Bos taurus SRBD1 (Uncharacterized protein)

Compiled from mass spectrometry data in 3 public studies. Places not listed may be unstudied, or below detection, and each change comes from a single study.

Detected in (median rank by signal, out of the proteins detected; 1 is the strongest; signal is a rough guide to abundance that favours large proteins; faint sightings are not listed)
- myoblasts	rank 2500 of 4800 (1 study)
- anterior pituitary	rank 2600 of 3800 (1 study)
- testis	rank 2800 of 4400 (1 study)